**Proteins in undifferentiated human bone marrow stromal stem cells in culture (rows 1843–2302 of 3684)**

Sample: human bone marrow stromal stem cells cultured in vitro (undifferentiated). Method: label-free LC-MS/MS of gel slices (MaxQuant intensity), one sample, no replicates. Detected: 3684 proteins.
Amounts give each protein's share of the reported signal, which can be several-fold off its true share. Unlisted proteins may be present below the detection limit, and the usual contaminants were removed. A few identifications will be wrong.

| Gene | Description | Abundance (ppm) |
| --- | --- | --- |
| GALNT7 | N-acetylgalactosaminyltransferase 7 | 25 |
| PREPL | Prolyl endopeptidase-like | 25 |
| YARS2 | Tyrosine--tRNA ligase, mitochondrial | 25 |
| TOP1 | DNA topoisomerase 1 | 25 |
| ETFDH | Electron transfer flavoprotein-ubiquinone oxidoreductase, mitochondrial | 25 |
| LTN1 | E3 ubiquitin-protein ligase listerin | 25 |
| TXNDC17 | Thioredoxin domain-containing protein 17 | 25 |
| ATP1B1 | Sodium/potassium-transporting ATPase subunit beta-1 | 25 |
| TIMM23/TIMM23B | Mitochondrial import inner membrane translocase subunit Tim23 | 25 |
| AP2S1 | AP-2 complex subunit sigma | 25 |
| NDUFB5 | NADH dehydrogenase [ubiquinone] 1 beta subcomplex subunit 5, mitochondrial | 25 |
| SMS | Spermine synthase | 25 |
| CYB5R2 | NADH-cytochrome b5 reductase 2 | 25 |
| NDUFA13 | NADH dehydrogenase [ubiquinone] 1 alpha subcomplex subunit 13 | 25 |
| MCMBP | Mini-chromosome maintenance complex-binding protein | 25 |
| ARL8B | ADP-ribosylation factor-like protein 8B | 25 |
| DHCR7 | 7-dehydrocholesterol reductase | 25 |
| SGSH | N-sulphoglucosamine sulphohydrolase | 25 |
| EML4 | Echinoderm microtubule-associated protein-like 4 | 25 |
| OS9 | Protein OS-9 | 25 |
| FAF2 | FAS-associated factor 2 | 25 |
| HBS1L | HBS1-like protein | 25 |
| HIP1 | Huntingtin-interacting protein 1 | 25 |
| STX5 | Syntaxin-5 | 25 |
| RBBP4 | Histone-binding protein RBBP4 | 25 |
| SART1 | U4/U6.U5 tri-snRNP-associated protein 1 | 25 |
| ERGIC1 | Endoplasmic reticulum-Golgi intermediate compartment protein 1 | 25 |
| ATP5MF | ATP synthase F(0) complex subunit f, mitochondrial | 25 |
| DYNLL1 | Dynein light chain 1, cytoplasmic | 25 |
| EPDR1 | Mammalian ependymin-related protein 1 | 24 |
| PSMB8 | Proteasome subunit beta type-8 | 24 |
| MRPS34 | Small ribosomal subunit protein mS34 | 24 |
| NDUFA9 | NADH dehydrogenase [ubiquinone] 1 alpha subcomplex subunit 9, mitochondrial | 24 |
| MON2 | Protein MON2 homolog | 24 |
| PPP1R14B | Protein phosphatase 1 regulatory subunit 14B | 24 |
| USP15 | Ubiquitin carboxyl-terminal hydrolase 15 | 24 |
| PIK3R2 | Phosphatidylinositol 3-kinase regulatory subunit beta | 24 |
| CBFB | Core-binding factor subunit beta | 24 |
| DYNC1LI2 | Cytoplasmic dynein 1 light intermediate chain 2 | 24 |
| PSAP | Prosaposin | 24 |
| ATG7 | Ubiquitin-like modifier-activating enzyme ATG7 | 24 |
| HTT | Huntingtin | 24 |
| EPM2AIP1 | EPM2A-interacting protein 1 | 24 |
| PPIL4 | Peptidyl-prolyl cis-trans isomerase-like 4 | 24 |
| MMAB | Corrinoid adenosyltransferase MMAB | 24 |
| ABHD14B | Putative protein-lysine deacylase ABHD14B | 24 |
| COG6 | Conserved oligomeric Golgi complex subunit 6 | 24 |
| GFUS | GDP-L-fucose synthase | 24 |
| ARFGAP3 | ADP-ribosylation factor GTPase-activating protein 3 | 24 |
| PLCG1 | 1-phosphatidylinositol 4,5-bisphosphate phosphodiesterase gamma-1 | 24 |
| VAPB | Vesicle-associated membrane protein-associated protein B/C | 24 |
| CZIB | CXXC motif containing zinc binding protein | 24 |
| AASDHPPT | L-aminoadipate-semialdehyde dehydrogenase-phosphopantetheinyl transferase | 24 |
| AFAP1 | Actin filament-associated protein 1 | 24 |
| GLYR1 | Cytokine-like nuclear factor N-PAC | 24 |
| AARSD1 | Alanyl-tRNA editing protein Aarsd1 | 24 |
| RABGEF1 | Rab5 GDP/GTP exchange factor | 24 |
| ASL | Argininosuccinate lyase | 24 |
| YTHDF3/YTHDF1 | YTH domain-containing family protein 3 | 24 |
| VPS35L | VPS35 endosomal protein-sorting factor-like | 24 |
| TBCE | Tubulin-specific chaperone E | 23 |
| DHX16 | Pre-mRNA-splicing factor ATP-dependent RNA helicase DHX16 | 23 |
| DRG1 | Developmentally-regulated GTP-binding protein 1 | 23 |
| GLOD4 | Glyoxalase domain-containing protein 4 | 23 |
| SOAT1 | Sterol O-acyltransferase 1 | 23 |
| USP47 | Ubiquitin carboxyl-terminal hydrolase 47 | 23 |
| TRIM32 | E3 ubiquitin-protein ligase TRIM32 | 23 |
| CHLSN | Protein cholesin | 23 |
| SMARCA1 | SWI/SNF-related matrix-associated actin-dependent regulator of chromatin subfamily A member 1 | 23 |
| NFU1 | NFU1 iron-sulfur cluster scaffold homolog, mitochondrial | 23 |
| TYMS | Thymidylate synthase | 23 |
| STUB1 | E3 ubiquitin-protein ligase CHIP | 23 |
| ATP5ME | ATP synthase F(0) complex subunit e, mitochondrial | 23 |
| MINPP1 | Multiple inositol polyphosphate phosphatase 1 | 23 |
| GALNT5 | Polypeptide N-acetylgalactosaminyltransferase 5 | 23 |
| CHST14 | Carbohydrate sulfotransferase 14 | 23 |
| PAIP1 | Polyadenylate-binding protein-interacting protein 1 | 23 |
| UBXN1 | UBX domain-containing protein 1 | 23 |
| AKR1C1 | Aldo-keto reductase family 1 member C1 | 23 |
| DIS3 | Exosome complex exonuclease RRP44 | 23 |
| GCC1 | GRIP and coiled-coil domain-containing protein 1 | 23 |
| PWP1 | Periodic tryptophan protein 1 homolog | 23 |
| CBX1 | Chromobox protein homolog 1 | 23 |
| PLBD2 | Putative phospholipase B-like 2 | 23 |
| STING1 | Stimulator of interferon genes protein | 23 |
| JUP | Junction plakoglobin | 23 |
| FNDC3A | Fibronectin type-III domain-containing protein 3A | 23 |
| PES1 | Pescadillo homolog | 23 |
| SETD7 | Histone-lysine N-methyltransferase SETD7 | 23 |
| VTI1B | Vesicle transport through interaction with t-SNAREs homolog 1B | 23 |
| NFKB2 | Nuclear factor NF-kappa-B p100 subunit | 23 |
| EMC3 | ER membrane protein complex subunit 3 | 23 |
| ATP13A1 | Endoplasmic reticulum transmembrane helix translocase | 23 |
| GLMN | Glomulin | 23 |
| NAA10 | N-alpha-acetyltransferase 10 | 23 |
| STAT6 | Signal transducer and activator of transcription 6 | 23 |
| RBPMS | RNA-binding protein with multiple splicing | 23 |
| HSPE1 | 10 kDa heat shock protein, mitochondrial | 23 |
| SNRPE | Small nuclear ribonucleoprotein E | 23 |
| IDI1 | Isopentenyl-diphosphate Delta-isomerase 1 | 23 |
| ECH1 | Delta(3,5)-Delta(2,4)-dienoyl-CoA isomerase, mitochondrial | 23 |
| DTD1 | D-aminoacyl-tRNA deacylase 1 | 23 |
| NECAP2 | Adaptin ear-binding coat-associated protein 2 | 23 |
| SEC23B | Protein transport protein Sec23B | 23 |
| POP1 | Ribonucleases P/MRP protein subunit POP1 | 23 |
| TRRAP | Transformation/transcription domain-associated protein | 23 |
| RABGAP1 | Rab GTPase-activating protein 1 | 23 |
| HNRNPLL | Heterogeneous nuclear ribonucleoprotein L-like | 23 |
| CPOX | Oxygen-dependent coproporphyrinogen-III oxidase, mitochondrial | 23 |
| H6PD | GDH/6PGL endoplasmic bifunctional protein | 23 |
| ATG4B | Cysteine protease ATG4B | 23 |
| PC | Pyruvate carboxylase, mitochondrial | 23 |
| GID8 | Glucose-induced degradation protein 8 homolog | 23 |
| CCDC134 | Coiled-coil domain-containing protein 134 | 23 |
| ABI1 | Abl interactor 1 | 22 |
| NF2 | Merlin | 22 |
| GADD45GIP1 | Large ribosomal subunit protein mL64 | 22 |
| AMDHD2 | N-acetylglucosamine-6-phosphate deacetylase | 22 |
| GNPNAT1 | Glucosamine 6-phosphate N-acetyltransferase | 22 |
| GNL1 | Guanine nucleotide-binding protein-like 1 | 22 |
| ACOX3 | Peroxisomal acyl-coenzyme A oxidase 3 | 22 |
| EXOC5 | Exocyst complex component 5 | 22 |
| UMPS | Uridine 5'-monophosphate synthase | 22 |
| CHD3 | Chromodomain-helicase-DNA-binding protein 3 | 22 |
| MRPL12 | Large ribosomal subunit protein bL12m | 22 |
| PLK1 | Serine/threonine-protein kinase PLK1 | 22 |
| SNX27 | Sorting nexin-27 | 22 |
| HSPG2 | Basement membrane-specific heparan sulfate proteoglycan core protein | 22 |
| TRIP10 | Cdc42-interacting protein 4 | 22 |
| ARIH1 | E3 ubiquitin-protein ligase ARIH1 | 22 |
| NDUFB10 | NADH dehydrogenase [ubiquinone] 1 beta subcomplex subunit 10 | 22 |
| PNKP | Bifunctional polynucleotide phosphatase/kinase | 22 |
| LMAN2 | Vesicular integral-membrane protein VIP36 | 22 |
| TIAL1 | Nucleolysin TIAR | 22 |
| KANK2 | KN motif and ankyrin repeat domain-containing protein 2 | 22 |
| KHDRBS1 | KH domain-containing, RNA-binding, signal transduction-associated protein 1 | 22 |
| HOMER3 | Homer protein homolog 3 | 22 |
| RPLP1 | Large ribosomal subunit protein P1 | 22 |
| EWSR1 | RNA-binding protein EWS | 22 |
| SLC7A5 | Large neutral amino acids transporter small subunit 1 | 22 |
| PDCD4 | Programmed cell death protein 4 | 22 |
| DHX37 | Probable ATP-dependent RNA helicase DHX37 | 22 |
| FBN1 | Fibrillin-1 | 22 |
| POLR3C | DNA-directed RNA polymerase III subunit RPC3 | 22 |
| AARS2 | Alanine--tRNA ligase, mitochondrial | 22 |
| UBE2V2 | Ubiquitin-conjugating enzyme E2 variant 2 | 22 |
| EXOC1 | Exocyst complex component 1 | 22 |
| MSRA | Mitochondrial peptide methionine sulfoxide reductase | 22 |
| CYRIB | CYFIP-related Rac1 interactor B | 22 |
| TOM1L2 | TOM1-like protein 2 | 22 |
| EXOC8 | Exocyst complex component 8 | 22 |
| SLC12A4/SLC12A6 | Solute carrier family 12 member 4 | 22 |
| NTPCR | Cancer-related nucleoside-triphosphatase | 22 |
| COMMD3 | COMM domain-containing protein 3 | 22 |
| ATL2 | Atlastin-2 | 21 |
| RARS2 | Probable arginine--tRNA ligase, mitochondrial | 21 |
| DECR2 | Peroxisomal 2,4-dienoyl-CoA reductase [(3E)-enoyl-CoA-producing] | 21 |
| SDCBP | Syntenin-1 | 21 |
| RFC2 | Replication factor C subunit 2 | 21 |
| ADPGK | ADP-dependent glucokinase | 21 |
| SMPD1 | Sphingomyelin phosphodiesterase | 21 |
| PPP1R11 | E3 ubiquitin-protein ligase PPP1R11 | 21 |
| SCYL1 | N-terminal kinase-like protein | 21 |
| GTF3C1 | General transcription factor 3C polypeptide 1 | 21 |
| APIP | Methylthioribulose-1-phosphate dehydratase | 21 |
| ECI1 | Enoyl-CoA delta isomerase 1, mitochondrial | 21 |
| FASTKD2 | FAST kinase domain-containing protein 2, mitochondrial | 21 |
| DDX50 | ATP-dependent RNA helicase DDX50 | 21 |
| COPZ2 | Coatomer subunit zeta-2 | 21 |
| TM9SF3 | Transmembrane 9 superfamily member 3 | 21 |
| AP3S1 | AP-3 complex subunit sigma-1 | 21 |
| GRSF1 | G-rich sequence factor 1 | 21 |
| ANKRD17 | Ankyrin repeat domain-containing protein 17 | 21 |
| BCCIP | BRCA2 and CDKN1A-interacting protein | 21 |
| HPCAL1/HPCA | Hippocalcin-like protein 1 | 21 |
| RRAGA/RRAGB | Ras-related GTP-binding protein A | 21 |
| EIF1AX/EIF1AY | Eukaryotic translation initiation factor 1A, X-chromosomal | 21 |
| CDH13 | Cadherin-13 | 21 |
| MFGE8 | Lactadherin | 21 |
| SRP19 | Signal recognition particle 19 kDa protein | 21 |
| HSPA13 | Heat shock 70 kDa protein 13 | 21 |
| SH3GLB2 | Endophilin-B2 | 21 |
| CLPTM1 | Putative lipid scramblase CLPTM1 | 21 |
| SUCLG1 | Succinate--CoA ligase [ADP/GDP-forming] subunit alpha, mitochondrial | 21 |
| PPP2R2A | Serine/threonine-protein phosphatase 2A 55 kDa regulatory subunit B alpha isoform | 21 |
| TRAPPC4 | Trafficking protein particle complex subunit 4 | 21 |
| STK10 | Serine/threonine-protein kinase 10 | 21 |
| DDX46 | Probable ATP-dependent RNA helicase DDX46 | 21 |
| PRKAG1 | 5'-AMP-activated protein kinase subunit gamma-1 | 21 |
| SHOC2 | Leucine-rich repeat protein SHOC-2 | 21 |
| LRRC57 | Leucine-rich repeat-containing protein 57 | 21 |
| ABHD11 | sn-1-specific diacylglycerol lipase ABHD11 | 21 |
| DNAJB1 | DnaJ homolog subfamily B member 1 | 21 |
| TUBGCP2 | Gamma-tubulin complex component 2 | 21 |
| GPC1 | Glypican-1 | 21 |
| SF3B6 | Splicing factor 3B subunit 6 | 21 |
| HSPBP1 | Hsp70-binding protein 1 | 21 |
| ANLN | Anillin | 20 |
| LANCL2 | LanC-like protein 2 | 20 |
| LBR | Delta(14)-sterol reductase LBR | 20 |
| UBE2I | SUMO-conjugating enzyme UBC9 | 20 |
| CLPP | ATP-dependent Clp protease proteolytic subunit, mitochondrial | 20 |
| POLR2H | DNA-directed RNA polymerases I, II, and III subunit RPABC3 | 20 |
| MAP2K4 | Dual specificity mitogen-activated protein kinase kinase 4 | 20 |
| HRAS | GTPase HRas | 20 |
| GNPAT | Dihydroxyacetone phosphate acyltransferase | 20 |
| COX5A | Cytochrome c oxidase subunit 5A, mitochondrial | 20 |
| CHMP4B | Charged multivesicular body protein 4b | 20 |
| SPR | Sepiapterin reductase | 20 |
| PI4K2A | Phosphatidylinositol 4-kinase type 2-alpha | 20 |
| DERL1 | Derlin-1 | 20 |
| CSTF2 | Cleavage stimulation factor subunit 2 | 20 |
| CDS2 | Phosphatidate cytidylyltransferase 2 | 20 |
| JUND | Transcription factor JunD | 20 |
| DCK | Deoxycytidine kinase | 20 |
| EHHADH | Peroxisomal bifunctional enzyme | 20 |
| GBP2 | Guanylate-binding protein 2 | 20 |
| PSMG2 | Proteasome assembly chaperone 2 | 20 |
| ASAH1 | Acid ceramidase | 20 |
| PURB | Transcriptional regulator protein Pur-beta | 20 |
| PDPR | Pyruvate dehydrogenase phosphatase regulatory subunit, mitochondrial | 20 |
| CYP20A1 | Cytochrome P450 20A1 | 20 |
| STAG2 | Cohesin subunit SA-2 | 20 |
| RPS6KA4 | Ribosomal protein S6 kinase alpha-4 | 20 |
| SLC25A22/SLC25A18 | Mitochondrial glutamate carrier 1 | 20 |
| SH3PXD2B | SH3 and PX domain-containing protein 2B | 20 |
| FXR2 | RNA-binding protein FXR2 | 20 |
| HADH | Hydroxyacyl-coenzyme A dehydrogenase, mitochondrial | 20 |
| HAGH | Hydroxyacylglutathione hydrolase, mitochondrial | 20 |
| RBM4 | RNA-binding protein 4 | 20 |
| SYNC | Syncoilin | 19 |
| DCUN1D1 | DCN1-like protein 1 | 19 |
| DNAJA3 | DnaJ homolog subfamily A member 3, mitochondrial | 19 |
| CYTH2/CYTH3/CYTH1 | Cytohesin-2 | 19 |
| KIF2C | Kinesin-like protein KIF2C | 19 |
| CD99 | CD99 antigen | 19 |
| C17orf75 | Protein Njmu-R1 | 19 |
| LRRC32 | Transforming growth factor beta activator LRRC32 | 19 |
| GSTT2B/GSTT2 | Glutathione S-transferase theta-2B | 19 |
| ACP1 | Low molecular weight phosphotyrosine protein phosphatase | 19 |
| DFFA | DNA fragmentation factor subunit alpha | 19 |
| SCRN2 | Secernin-2 | 19 |
| EXOSC10 | Exosome complex component 10 | 19 |
| ABCF2 | ATP-binding cassette sub-family F member 2 | 19 |
| POGLUT1 | Protein O-glucosyltransferase 1 | 19 |
| NDUFV3 | NADH dehydrogenase [ubiquinone] flavoprotein 3, mitochondrial | 19 |
| VPS52 | Vacuolar protein sorting-associated protein 52 homolog | 19 |
| PRAF2 | PRA1 family protein 2 | 19 |
| CEMIP | Cell migration-inducing and hyaluronan-binding protein | 19 |
| HACL1 | 2-hydroxyacyl-CoA lyase 1 | 19 |
| SH3BGRL | Adapter SH3BGRL | 19 |
| CHMP1A | Charged multivesicular body protein 1a | 19 |
| ARFGEF2 | Brefeldin A-inhibited guanine nucleotide-exchange protein 2 | 19 |
| ADPRS | ADP-ribosylhydrolase ARH3 | 19 |
| LYPLAL1 | Lysophospholipase-like protein 1 | 19 |
| BICD2 | Protein bicaudal D homolog 2 | 19 |
| TMX4 | Thioredoxin-related transmembrane protein 4 | 19 |
| LOXL1 | Lysyl oxidase homolog 1 | 19 |
| NEMF | Ribosome quality control complex subunit NEMF | 19 |
| MED23 | Mediator of RNA polymerase II transcription subunit 23 | 19 |
| ACADSB | Short/branched chain specific acyl-CoA dehydrogenase, mitochondrial | 19 |
| GRIPAP1 | GRIP1-associated protein 1 | 19 |
| SNRNP70 | U1 small nuclear ribonucleoprotein 70 kDa | 19 |
| KIF2A | Kinesin-like protein KIF2A | 19 |
| OPLAH | 5-oxoprolinase | 19 |
| ARMC10 | Armadillo repeat-containing protein 10 | 19 |
| SVIL | Supervillin | 19 |
| DDX47 | Probable ATP-dependent RNA helicase DDX47 | 19 |
| TP53I3 | Quinone oxidoreductase PIG3 | 19 |
| SUPT5H | Transcription elongation factor SPT5 | 19 |
| PDIA5 | Protein disulfide-isomerase A5 | 19 |
| SPC25 | Kinetochore protein Spc25 | 19 |
| NOL6 | Nucleolar protein 6 | 19 |
| TOM1 | Target of Myb1 membrane trafficking protein | 19 |
| PRRC1 | Protein PRRC1 | 19 |
| FECH | Ferrochelatase, mitochondrial | 19 |
| BIRC6 | Dual E2 ubiquitin-conjugating enzyme/E3 ubiquitin-protein ligase BIRC6 | 19 |
| DHRS1 | Dehydrogenase/reductase SDR family member 1 | 19 |
| PRKCA | Protein kinase C alpha type | 19 |
| MPG | DNA-3-methyladenine glycosylase | 18 |
| GALE | UDP-glucose 4-epimerase | 18 |
| FAM91A1 | Protein FAM91A1 | 18 |
| PGAM5 | Serine/threonine-protein phosphatase PGAM5, mitochondrial | 18 |
| VIRMA | Protein virilizer homolog | 18 |
| TRMT6 | tRNA (adenine(58)-N(1))-methyltransferase non-catalytic subunit TRM6 | 18 |
| OSBPL8 | Oxysterol-binding protein-related protein 8 | 18 |
| RBM12B | RNA-binding protein 12B | 18 |
| BCAT1 | Branched-chain-amino-acid aminotransferase, cytosolic | 18 |
| PTPA | Serine/threonine-protein phosphatase 2A activator | 18 |
| DHCR24 | Delta(24)-sterol reductase | 18 |
| ARHGAP17 | Rho GTPase-activating protein 17 | 18 |
| RPRD1B | Regulation of nuclear pre-mRNA domain-containing protein 1B | 18 |
| NXN | Nucleoredoxin | 18 |
| RTCA | RNA 3'-terminal phosphate cyclase | 18 |
| PTCD3 | Small ribosomal subunit protein mS39 | 18 |
| DDX54 | ATP-dependent RNA helicase DDX54 | 18 |
| NDC80 | Kinetochore protein NDC80 homolog | 18 |
| UBE2E2 | Ubiquitin-conjugating enzyme E2 E2 | 18 |
| MRPS26 | Small ribosomal subunit protein mS26 | 18 |
| ASMTL | Probable bifunctional dTTP/UTP pyrophosphatase/methyltransferase protein | 18 |
| RAB8A | Ras-related protein Rab-8A | 18 |
| HSDL2 | Hydroxysteroid dehydrogenase-like protein 2 | 18 |
| VAMP7 | Vesicle-associated membrane protein 7 | 18 |
| ZNF326 | DBIRD complex subunit ZNF326 | 18 |
| TUBB4A | Tubulin beta-4A chain | 18 |
| PMM2 | Phosphomannomutase 2 | 18 |
| TMED1 | Transmembrane emp24 domain-containing protein 1 | 18 |
| VPS18 | Vacuolar protein sorting-associated protein 18 homolog | 18 |
| ACTR10 | Actin-related protein 10 | 18 |
| RCOR1 | REST corepressor 1 | 18 |
| QKI | KH domain-containing RNA-binding protein QKI | 18 |
| PFDN5 | Prefoldin subunit 5 | 18 |
| TOP2B | DNA topoisomerase 2-beta | 18 |
| AACS | Acetoacetyl-CoA synthetase | 18 |
| IGF2BP3 | Insulin-like growth factor 2 mRNA-binding protein 3 | 18 |
| FOCAD | Focadhesin | 18 |
| DNAJA2 | DnaJ homolog subfamily A member 2 | 18 |
| MBOAT7 | Membrane-bound acylglycerophosphatidylinositol O-acyltransferase MBOAT7 | 18 |
| TGOLN2 | Trans-Golgi network integral membrane protein 2 | 18 |
| YIPF5 | Protein YIPF5 | 18 |
| SRRM2 | Serine/arginine repetitive matrix protein 2 | 18 |
| ACP2 | Lysosomal acid phosphatase | 18 |
| DUSP3 | Dual specificity protein phosphatase 3 | 18 |
| TMCO1 | Calcium load-activated calcium channel | 18 |
| PRCP | Lysosomal Pro-X carboxypeptidase | 17 |
| GAK | Cyclin-G-associated kinase | 17 |
| DDRGK1 | DDRGK domain-containing protein 1 | 17 |
| IRGQ | Immunity-related GTPase family Q protein | 17 |
| HMGCL | Hydroxymethylglutaryl-CoA lyase, mitochondrial | 17 |
| EEFSEC | Selenocysteine-specific elongation factor | 17 |
| UFD1 | Ubiquitin recognition factor in ER-associated degradation protein 1 | 17 |
| GPX8 | Probable glutathione peroxidase 8 | 17 |
| MOB1A/MOB1B | MOB kinase activator 1A | 17 |
| HGS | Hepatocyte growth factor-regulated tyrosine kinase substrate | 17 |
| TNS1 | Tensin-1 | 17 |
| MMS19 | MMS19 nucleotide excision repair protein homolog | 17 |
| TECR | Very-long-chain enoyl-CoA reductase | 17 |
| DPP7 | Dipeptidyl peptidase 2 | 17 |
| GIPC1 | PDZ domain-containing protein GIPC1 | 17 |
| CHTOP | Chromatin target of PRMT1 protein | 17 |
| PAF1 | RNA polymerase II-associated factor 1 homolog | 17 |
| DHX36 | ATP-dependent DNA/RNA helicase DHX36 | 17 |
| KIAA2013 | Uncharacterized protein KIAA2013 | 17 |
| MRPL44 | Large ribosomal subunit protein mL44 | 17 |
| COMMD9 | COMM domain-containing protein 9 | 17 |
| GGCX | Vitamin K-dependent gamma-carboxylase | 17 |
| TRIM16 | Tripartite motif-containing protein 16 | 17 |
| UBE3A | Ubiquitin-protein ligase E3A | 17 |
| PBXIP1 | Pre-B-cell leukemia transcription factor-interacting protein 1 | 17 |
| H1-10 | Histone H1.10 | 17 |
| JPT2 | Jupiter microtubule associated homolog 2 | 17 |
| STX4 | Syntaxin-4 | 17 |
| CSNK2B | Casein kinase II subunit beta | 17 |
| M6PR | Cation-dependent mannose-6-phosphate receptor | 17 |
| SDF2L1 | Stromal cell-derived factor 2-like protein 1 | 17 |
| HGH1 | Protein HGH1 homolog | 17 |
| CPSF7 | Cleavage and polyadenylation specificity factor subunit 7 | 17 |
| UROD | Uroporphyrinogen decarboxylase | 17 |
| LNPK | Endoplasmic reticulum junction formation protein lunapark | 17 |
| UCK2 | Uridine-cytidine kinase 2 | 17 |
| GCC2 | GRIP and coiled-coil domain-containing protein 2 | 17 |
| HCCS | Holocytochrome c-type synthase | 17 |
| NDUFA4 | Cytochrome c oxidase subunit NDUFA4 | 17 |
| RUSF1 | RUS family member 1 | 17 |
| POLR2E | DNA-directed RNA polymerases I, II, and III subunit RPABC1 | 17 |
| AP1S1 | AP-1 complex subunit sigma-1A | 17 |
| GGCT | Gamma-glutamylcyclotransferase | 17 |
| DCTPP1 | dCTP pyrophosphatase 1 | 17 |
| NUP98 | Nuclear pore complex protein Nup98-Nup96 | 17 |
| S100A10 | Protein S100-A10 | 17 |
| CNOT6L/CNOT6 | CCR4-NOT transcription complex subunit 6-like | 17 |
| NUBP2 | Cytosolic Fe-S cluster assembly factor NUBP2 | 17 |
| TOMM40 | Mitochondrial import receptor subunit TOM40 homolog | 16 |
| IER3IP1 | Immediate early response 3-interacting protein 1 | 16 |
| TBC1D23 | TBC1 domain family member 23 | 16 |
| RBM39 | RNA-binding protein 39 | 16 |
| DYNLT1 | Dynein light chain Tctex-type 1 | 16 |
| MOB4 | MOB-like protein phocein | 16 |
| LIN7C | Protein lin-7 homolog C | 16 |
| GOLPH3 | Golgi phosphoprotein 3 | 16 |
| CLIP2 | CAP-Gly domain-containing linker protein 2 | 16 |
| MYEF2 | Myelin expression factor 2 | 16 |
| NEK9 | Serine/threonine-protein kinase Nek9 | 16 |
| THOC1 | THO complex subunit 1 | 16 |
| FRYL | Protein furry homolog-like | 16 |
| LGALS7 | Galectin-7 | 16 |
| HSPA4L | Heat shock 70 kDa protein 4L | 16 |
| BCL2L13 | Bcl-2-like protein 13 | 16 |
| COPS5 | COP9 signalosome complex subunit 5 | 16 |
| DOHH | Deoxyhypusine hydroxylase | 16 |
| PYM1 | Partner of Y14 and mago | 16 |
| ELAC2 | Zinc phosphodiesterase ELAC protein 2 | 16 |
| CNOT7 | CCR4-NOT transcription complex subunit 7 | 16 |
| TSNAX | Translin-associated protein X | 16 |
| CUL5 | Cullin-5 | 16 |
| FDXR | NADPH:adrenodoxin oxidoreductase, mitochondrial | 16 |
| HPS6 | BLOC-2 complex member HPS6 | 16 |
| ZNF207 | BUB3-interacting and GLEBS motif-containing protein ZNF207 | 16 |
| ATXN2L | Ataxin-2-like protein | 16 |
| ZMPSTE24 | CAAX prenyl protease 1 homolog | 16 |
| VCPIP1 | Deubiquitinating protein VCPIP1 | 16 |
| ARHGEF7 | Rho guanine nucleotide exchange factor 7 | 16 |
| KIRREL1 | Kin of IRRE-like protein 1 | 16 |
| NF1 | Neurofibromin | 16 |
| DNAJB12 | DnaJ homolog subfamily B member 12 | 16 |
| NCDN | Neurochondrin | 16 |
| PSMB9 | Proteasome subunit beta type-9 | 16 |
| MFF | Mitochondrial fission factor | 16 |
| PMVK | Phosphomevalonate kinase | 16 |
| RPL36A/RPL36AL | Large ribosomal subunit protein eL42 | 16 |
| SNX17 | Sorting nexin-17 | 16 |
| CFAP20 | Cilia- and flagella-associated protein 20 | 16 |
| RAB22A | Ras-related protein Rab-22A | 16 |
| EIF1 | Eukaryotic translation initiation factor 1 | 16 |
| HECTD3 | E3 ubiquitin-protein ligase HECTD3 | 16 |
| MAPK14 | Mitogen-activated protein kinase 14 | 16 |
| TUBB8 | Tubulin beta-8 chain | 16 |
| DNAJC11 | DnaJ homolog subfamily C member 11 | 16 |
| MBNL1 | Muscleblind-like protein 1 | 16 |
| COG7 | Conserved oligomeric Golgi complex subunit 7 | 16 |
| PSMB10 | Proteasome subunit beta type-10 | 16 |
| TRMT112 | Multifunctional methyltransferase subunit TRM112-like protein | 16 |
| RINT1 | RAD50-interacting protein 1 | 16 |
| AKT3 | RAC-gamma serine/threonine-protein kinase | 15 |
| TSPO | Translocator protein | 15 |
| EXT2 | Exostosin-2 | 15 |
| NDUFA5 | NADH dehydrogenase [ubiquinone] 1 alpha subcomplex subunit 5 | 15 |
| FNTB | Protein farnesyltransferase subunit beta | 15 |
| MAN2B1 | Lysosomal alpha-mannosidase | 15 |
| CLN5 | Bis(monoacylglycero)phosphate synthase CLN5 | 15 |
| NUDT1 | Oxidized purine nucleoside triphosphate hydrolase | 15 |
| MROH1 | Maestro heat-like repeat-containing protein family member 1 | 15 |
| MID1 | E3 ubiquitin-protein ligase Midline-1 | 15 |
| NUB1 | NEDD8 ultimate buster 1 | 15 |
| MPST | 3-mercaptopyruvate sulfurtransferase | 15 |
| MRPL37 | Large ribosomal subunit protein mL37 | 15 |
| FAS | Tumor necrosis factor receptor superfamily member 6 | 15 |
| METTL26 | Methyltransferase-like 26 | 15 |
| RABGGTA | Geranylgeranyl transferase type-2 subunit alpha | 15 |
| TRAPPC5 | Trafficking protein particle complex subunit 5 | 15 |
| RDH14 | Retinol dehydrogenase 14 | 15 |
| NCOA5 | Nuclear receptor coactivator 5 | 15 |
| XRN1 | 5'-3' exoribonuclease 1 | 15 |
| BCAP29 | B-cell receptor-associated protein 29 | 15 |
| EOGT | EGF domain-specific O-linked N-acetylglucosamine transferase | 15 |
| H3C15/H3-4/H3-3A/… | Histone H3.2 | 15 |
| DAP3 | Small ribosomal subunit protein mS29 | 15 |
| ARFGEF1 | Brefeldin A-inhibited guanine nucleotide-exchange protein 1 | 15 |
| ACTL6A | Actin-like protein 6A | 15 |
| CLCC1 | Chloride channel CLIC-like protein 1 | 15 |
| REEP5 | Receptor expression-enhancing protein 5 | 15 |
| FBXL18 | F-box/LRR-repeat protein 18 | 15 |
| ATP5MG | ATP synthase F(0) complex subunit g, mitochondrial | 15 |
| FLOT2 | Flotillin-2 | 15 |
| KIF13A | Kinesin-like protein KIF13A | 15 |
| PFDN4 | Prefoldin subunit 4 | 15 |
| GCLM | Glutamate--cysteine ligase regulatory subunit | 15 |
| TXNDC9 | Thioredoxin domain-containing protein 9 | 15 |
| FAM50A | Protein FAM50A | 15 |
| LAMA4 | Laminin subunit alpha-4 | 15 |